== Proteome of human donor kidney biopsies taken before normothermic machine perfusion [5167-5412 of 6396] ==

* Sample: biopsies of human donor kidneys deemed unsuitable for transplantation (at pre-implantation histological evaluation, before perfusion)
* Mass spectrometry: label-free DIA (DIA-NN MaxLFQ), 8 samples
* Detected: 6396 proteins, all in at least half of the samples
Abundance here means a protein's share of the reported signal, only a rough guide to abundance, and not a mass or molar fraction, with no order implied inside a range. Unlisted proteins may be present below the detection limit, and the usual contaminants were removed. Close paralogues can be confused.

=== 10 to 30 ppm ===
AAGAB [Q6PD74]; ABHD4 [Q8TB40]; ABI3 [Q9P2A4]; ACYP1 [P07311]; AFG2B [Q9BVQ7]; AKAP17A [Q02040]; AKAP8L [Q9ULX6]; AKT1 [P31749]; ALDH1L2 [Q3SY69]; AMPD3 [Q01432]; ANAPC4 [Q9UJX5]; ANK1 [P16157]; ANKZF1 [Q9H8Y5]; AP5B1 [Q2VPB7]; APTX [Q7Z2E3]; ARAP3 [Q8WWN8]; ARHGAP25 [P42331]; ARHGEF40 [Q8TER5]; ARHGEF5 [Q12774]; ARMCX2 [Q7L311]; ASB6 [Q9NWX5]; ATL1 [Q8WXF7]; ATP6V1G2 [O95670]; BBS4 [Q96RK4]; BCL10 [O95999]; BNIP3 [Q12983]; BPTF [Q12830].
BRAF [P15056]; C2orf88 [Q9BSF0]; C7orf25 [Q9BPX7]; CACNA2D2 [Q9NY47]; CALCOCO1 [Q9P1Z2]; CCPG1 [Q9ULG6]; CDC34 [P49427]; CDK9 [P50750]; CHCHD6 [Q9BRQ6]; CHD2 [O14647]; CHIT1 [Q13231]; CNNM3 [Q8NE01]; CNOT6L [Q96LI5]; COL8A1 [P27658]; COMMD4 [Q9H0A8]; CPTP [Q5TA50]; CTSF [Q9UBX1]; CUL7 [Q14999]; CYP2U1 [Q7Z449]; DAAM2 [Q86T65]; DFFB [O76075]; DHRSX [Q8N5I4]; DNMT1 [P26358]; DNTTIP2 [Q5QJE6]; DSTYK [Q6XUX3]; DYM [Q7RTS9]; EDC3 [Q96F86].
EIF4ENIF1 [Q9NRA8]; ERO1B [Q86YB8]; EXOSC4 [Q9NPD3]; F10 [P00742]; F3 [P13726]; FAM234A [Q9H0X4]; FAM98C [Q17RN3]; FBLN7 [Q53RD9]; FBXL18 [Q96ME1]; FBXO38 [Q6PIJ6]; FBXO7 [Q9Y3I1]; FKRP [Q9H9S5]; FOCAD [Q5VW36]; FOXK2 [Q01167]; GCAT [O75600]; GOSR1 [O95249]; GPAM [Q9HCL2]; GPC1 [P35052]; GPN1 [Q9HCN4]; GSTM5 [P46439]; GTF2H4 [Q92759]; HEPH [Q9BQS7]; HGF [P14210]; HGH1 [Q9BTY7]; HIRA [P54198]; HYCC1 [Q9BYI3]; ICA1 [Q05084].
ICAM2 [P13598]; IFT172 [Q9UG01]; INTS2 [Q9H0H0]; IRAK1 [P51617]; IRF9 [Q00978]; ITGA4 [P13612]; ITPRIP [Q8IWB1]; JMJD7 [P0C870]; KDM1A [O60341]; KIAA1671 [Q9BY89]; LNX2 [Q8N448]; LPIN1 [Q14693]; LRRC19 [Q9H756]; LRRC32 [Q14392]; LRRC8D [Q7L1W4]; LSM14A [Q8ND56]; LXN [Q9BS40]; LZTR1 [Q8N653]; MAGI3 [Q5TCQ9]; MAN2A2 [P49641]; MAPK7 [Q13164]; MAPKAPK3 [Q16644]; MAST3 [O60307]; MB21D2 [Q8IYB1]; MDC1 [Q14676]; MDN1 [Q9NU22]; MEN1 [O00255].
METTL3 [Q86U44]; MIB1 [Q86YT6]; MIB2 [Q96AX9]; MICALL1 [Q8N3F8]; MIGA2 [Q7L4E1]; MINK1 [Q8N4C8]; MISP [Q8IVT2]; MST1 [P26927]; MTG2 [Q9H4K7]; MTRF1 [O75570]; NCF1B [A6NI72]; NCF4 [Q15080]; NDST1 [P52848]; NDUFAF6 [Q330K2]; NELFA [Q9H3P2]; NFATC2 [Q13469]; NFKBIE [O00221]; NOX4 [Q9NPH5]; NPR1 [P16066]; NPR3 [P17342]; NSD3 [Q9BZ95]; P4HTM [Q9NXG6]; PEBP4 [Q96S96]; PHACTR4 [Q8IZ21]; PLA2G4C [Q9UP65]; PLEKHA1 [Q9HB21]; PLIN1 [O60240].
PMM1 [Q92871]; PPP1R10 [Q96QC0]; PPP3R1 [P63098]; PPTC7 [Q8NI37]; PRMT3 [O60678]; PRNP [P04156]; PRPH [P41219]; PRSS8 [Q16651]; PSME3IP1 [Q9GZU8]; PTX3 [P26022]; QRICH1 [Q2TAL8]; QSOX2 [Q6ZRP7]; RBBP6 [Q7Z6E9]; RBM28 [Q9NW13]; RECK [O95980]; REL [Q04864]; RHPN1 [Q8TCX5]; RNF214 [Q8ND24]; RPIA [P49247]; RPS28 [P62857]; RSBN1 [Q5VWQ0]; SCAF8 [Q9UPN6]; SCO1 [O75880]; SELENON [Q9NZV5]; SESN1 [Q9Y6P5]; SFN [P31947]; SFT2D3 [Q587I9].
SGCB [Q16585]; SH3BP2 [P78314]; SLC25A25 [Q6KCM7]; SLC25A48 [Q6ZT89]; SLC26A11 [Q86WA9]; SLC38A10 [Q9HBR0]; SMC5 [Q8IY18]; STING1 [Q86WV6]; SYDE1 [Q6ZW31]; TAF9B [Q9HBM6]; TASOR [Q9UK61]; TBC1D7 [Q9P0N9]; TCAF1 [Q9Y4C2]; TDRKH [Q9Y2W6]; THBS3 [P49746]; THOC6 [Q86W42]; TIMM13 [Q9Y5L4]; TM7SF2 [O76062]; TMEM165 [Q9HC07]; TMIGD1 [Q6UXZ0]; TNNT1 [P13805]; TRAPPC13 [A5PLN9]; TRIM26 [Q12899]; TSC22D4 [Q9Y3Q8]; TTC17 [Q96AE7]; TUSC3 [Q13454]; TUT7 [Q5VYS8].
TVP23C [Q96ET8]; TXNIP [Q9H3M7]; TYW1 [Q9NV66]; UBQLN4 [Q9NRR5]; UNK [Q9C0B0]; UQCC4 [Q4G0I0]; USP6NL [Q92738]; USP9Y [O00507]; UTP14A [Q9BVJ6]; VPS33B [Q9H267]; WDR24 [Q96S15]; WDR43 [Q15061]; WDR54 [Q9H977]; WDR55 [Q9H6Y2]; WFS1 [O76024]; WWC2 [Q6AWC2]; YTHDF3 [Q7Z739]; YY1 [P25490]; ZBTB20 [Q9HC78]; ZC3H18 [Q86VM9].

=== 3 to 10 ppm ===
ADPRH [P54922]; AXL [P30530]; CDC42BPG [Q6DT37]; DEPDC5 [O75140]; DIPK2A [Q8NDZ4]; ECD [O95905]; EFNB2 [P52799]; EHMT2 [Q96KQ7]; EXOC3L4 [Q17RC7]; GTPBP8 [Q8N3Z3]; KCNAB2 [Q13303]; KCNK5 [O95279]; LIMD1 [Q9UGP4]; LRP1B [Q9NZR2]; MCM3 [P25205]; MON1B [Q7L1V2]; NCK2 [O43639]; NGLY1 [Q96IV0]; OSBPL2 [Q9H1P3].
PLAT [P00750]; PPP2R5C [Q13362]; PTBP2 [Q9UKA9]; RAB11FIP2 [Q7L804]; RANBP6 [O60518]; RIF1 [Q5UIP0]; RPS6KA4 [O75676]; RSPRY1 [Q96DX4]; SAMD9 [Q5K651]; SLC16A9 [Q7RTY1]; SLC30A6 [Q6NXT4]; SLC4A1AP [Q9BWU0]; SLCO2B1 [O94956]; SMG8 [Q8ND04]; SMIM12 [Q96EX1]; TSTD1 [Q8NFU3]; UHRF2 [Q96PU4]; VSIR [Q9H7M9].